Title: Mfn1 (Mitofusin-1) in Rattus norvegicus

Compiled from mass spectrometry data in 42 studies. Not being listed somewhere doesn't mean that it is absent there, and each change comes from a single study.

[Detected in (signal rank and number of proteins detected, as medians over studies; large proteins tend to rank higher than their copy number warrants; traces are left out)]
* primitive heart tube; #830 of 7100 (1 study)
* left ventricle; #800 of 5400 (1 study)
* heart primordium; #950 of 7200 (1 study)
* right ventricle; #650 of 3200 (2 studies, 600 to 710)
* left atrium; #880 of 5600 (1 study)
* right atrium; #920 of 5700 (1 study)
* heart left ventricle; #950 of 3300 (4 studies, 570 to 1400)
* heart; #1200 of 4300 (8 studies, middle half 700 to 1600)
* heart ventricle; #860 of 2100 (1 study)
* spermatocytes; #1300 of 4300 (1 study)
* neurointermediate lobe of pituitary; #2100 of 7400 (2 studies, 1700 to 2500)
* cardiomyocytes; #2100 of 5500 (1 study)
* atrial cardiomyocytes; #1900 of 4400 (1 study)
* frontal cortex; #2500 of 6700 (1 study)
* Sertoli cells; #2100 of 4400 (1 study)
* kidney; #2800 of 7600 (2 studies, 2200 to 3500)
* lateral septum; #2000 of 3800 (1 study)
* liver; #2100 of 3800 (4 studies, 1800 to 3100)
* skeletal muscle; #2000 of 3400 (1 study)
* INS-1 832/13 cells; #2000 of 3200 (1 study)
* spermatids; #2300 of 4200 (1 study)
* bone marrow mesenchymal stromal cells; #3100 of 7300 (1 study)
* kidney tubules; #2800 of 5900 (1 study)
* testis; #2600 of 4400 (2 studies, 1800 to 3300)
* spinal cord; #2900 of 5500 (2 studies, 2400 to 3500)
* cerebellar white matter; #2800 of 4900 (1 study)
* glomerulus; #3200 of 6200 (1 study)
* NR8383 cells; #3200 of 6000 (1 study)
* INS-1E cells; #4200 of 10000 (1 study)
* cultured neuronal cells; #3700 of 6300 (1 study)
* hippocampus; #4500 of 8500 (2 studies, 4400 to 4500)

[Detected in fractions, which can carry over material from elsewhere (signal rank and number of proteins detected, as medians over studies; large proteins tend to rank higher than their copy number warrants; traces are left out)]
* L6 myoblasts, membranes; #540 of 6200 (1 study)
* right ventricle, mitochondria; #400 of 2500 (1 study)
* frontal cortex, synaptosomes; #1700 of 6700 (1 study)
* INS-1E cells, membranes; #2300 of 9300 (1 study)

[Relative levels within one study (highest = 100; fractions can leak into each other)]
* skeletal muscle 100, testis 58, kidney 21, lung 20
* fractions of INS-1E cells: membranes 100, whole 39, nucleus 23

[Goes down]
* 3 days of differentiation vs undifferentiated myoblasts — membrane-enriched fraction of rat L6 myoblast cell line differentiated into myotubes — 1.4x (n=3)
* 7-day myotubes vs undifferentiated myoblasts — membrane-enriched fraction of rat L6 myoblast cell line differentiated into myotubes — 1.7x (n=3)

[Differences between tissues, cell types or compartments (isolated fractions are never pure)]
* membrane fraction vs total lysate — Rattus norvegicus INS-1E cells — 2x higher (n=3)
* nucleus vs total lysate — Rattus norvegicus INS-1E cells — 1.7x lower (n=3)
* right atrium vs right ventricle — heart tissue of rats — 1.6x lower (n=3)
* leg muscle vs kidney — Rattus norvegicus — 4.7x higher (n=4)